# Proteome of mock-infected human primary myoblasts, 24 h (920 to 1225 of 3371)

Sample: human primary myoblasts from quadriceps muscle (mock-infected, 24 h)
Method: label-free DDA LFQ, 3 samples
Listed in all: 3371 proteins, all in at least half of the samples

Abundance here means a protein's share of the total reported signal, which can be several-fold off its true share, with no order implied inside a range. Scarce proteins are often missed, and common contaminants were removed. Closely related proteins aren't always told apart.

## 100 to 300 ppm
AP1G1
BAX
EIF4A3
GLRX3
IGF2R
LAMTOR1
LIMS1
OXSR1
POFUT1
PON2
PRKRA
PSMD9
PTPN11
PURA
RECQL
SNRPN/SNRPB
SNX2
SPATS2L
SRRM2
TBCB
VAPB

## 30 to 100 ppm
ABCF1
ACAA2
ACBD3
ACOX1
AHCYL1
AHNAK2
AHSA1
AIMP2
AK2
AKAP12
AKT1
ALDH1B1
ALYREF
AMPD2
AP1B1
AP1M1
APRT
ARFGAP1
ARFIP1
ARHGEF2
ARL3
ARL6IP5
ASNS
ATP5IF1
ATP5ME
ATP5PD
ATP6V1E1
B2M
BCAT1
BCLAF1
BLVRA
BLVRB
CAD
CARHSP1
CAT
CCDC47
CCDC50
CCN2
CDKN2A
CHCHD3
CHMP4B
CIRBP
CKAP5
CKB
CLINT1
CNDP2
CNPY2
COL4A1
COPS6
COX5A
COX5B
CPPED1
CRIP2
CRYZ
CSNK2A1/CSNK2A3
CUL2
DCTD
DCTN3
DDAH1
DDX21
DDX6
DENR
DKC1
DLG1
DLST
DNAJA1
DNAJB1
DPYSL3
DUSP3
DYNLRB1/DYNLRB2
ECHS1
EDF1
EFHD2
EFTUD2
EHD4
EIF1AX/EIF1AY
EIF2A
EIF4E
ELOB
EMC1
EMD
ENG
ENO3
EPB41L2
EPHA2
ERGIC1
ERLIN2
ESYT2
ETF1
FAF2
FAM120A
FAM98A
FAP
FAU
FBN1
FKBP11
FKBP2
FKBP7
FLOT1
FNDC3B
FUS
G3BP2
GAA
GALNT2
GBA1
GBF1
GBP1
GLG1
GLRX
GMFB
GNA11
GOLGB1
GPS1
GPX7
GPX8
GRB2
GSR
GSTM3
GUK1
GYG1
H1-0
HAGH
HEBP2
HGS
HMGN2
HMOX1
HNRNPAB
HNRNPDL
HNRNPH2
HOOK3
HPCAL1/HPCA
HSPB8
IGF2BP2
IGFBP3
ILVBL
INF2
ITGA5
ITGB5
ITPA
JPT1
LAMB1
LARP1
LONP1
LPP
LUC7L2
LUZP1
MAPK3
MAT2B
MCTS1
MLEC
MTAP
NAA15
NAMPT
NCKAP1
NDRG1
NHERF2
NOP56
NPC2
NPLOC4
NUCKS1
NUDT21
NUDT5
NUMA1
OGDH
OPA1
OSBP
P3H3
PACSIN2
PAPSS2
PDAP1
PDCD5
PFDN1
PFDN4
PFDN5
PFDN6
PFKM
PFN2
PGM2
PIK3C3
PLAA
POFUT2
PPIC
PPP1CB
PPP1R7
PPP2R2A
PPP3CA
PRCP
PREP
PRPF19
PRPF8
PRPSAP2
PRR14L
PRRC1
PSMB3
PSMD8
PSME1
PSME2
PTPA
PTPN1
PTPN12
PXDN
PXN
QDPR
RAB11FIP5
RAB21
RAB3GAP1
RANBP1
RBBP7
RCC1
REXO2
RIC8A
ROCK2
RPL39P5/RPL39
RSL1D1
S100A8
SACM1L
SAFB
SARNP
SCFD1
SCRN1
SDF2
SEC16A
SEC23IP
SEC24C
SEC61A1
SEMA7A
SERF2
SF3B2
SH3GLB1
SH3KBP1
SLC25A24
SLC2A1
SLC39A7
SNRNP70
SNRPD3
SNX1
SNX12
SOD2
SORBS2
SPAG9
SPCS2
SRI
SRP54
SRP9
SRPRB
SRSF2
SRSF4
STOML2
STT3A
SUB1
SUGT1
SUMF2
SUN2
SYNE1
TARDBP
THRAP3
TIGAR
TMA7
TMED2
TMED7
TOLLIP
TOMM70
TPP1
TPP2
TRA2B
TTN
TUBA1C
TXNDC12
TXNDC17
TXNL1
U2AF1/U2AF1L4
U2AF2
UFL1
UQCRFS1/UQCRFS1P1
USP9X
UTRN
VBP1
VDAC3
VPS13C
VPS26A
VPS4B
VPS52
VTA1
YKT6
YTHDF3